# ARG1 Arginase 1, mitochondrial in Oryza sativa [Q7X7N2]

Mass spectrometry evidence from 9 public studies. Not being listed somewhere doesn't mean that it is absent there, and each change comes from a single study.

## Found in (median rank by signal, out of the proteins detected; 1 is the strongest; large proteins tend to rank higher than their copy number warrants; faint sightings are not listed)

* leaf (Oryza sativa with Magnaporthe oryzae) — no. 320 of 2300 (1 study)
* cultured cells — no. 360 of 1900 (1 study)
* anther — no. 390 of 1700 (1 study)
* seed — no. 880 of 6000 (1 study)
* shoot — no. 1100 of 4300 (1 study)
* shoot (Oryza sativa with Rhizoctonia solani) — no. 1100 of 4300 (1 study)
* leaf — no. 2000 of 6200 (5 studies, 370 to 2900)
* seedling — no. 2100 of 4200 (1 study)

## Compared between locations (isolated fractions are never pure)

* Oryza sativa | seed vs leaf | 3.5× higher (n=3)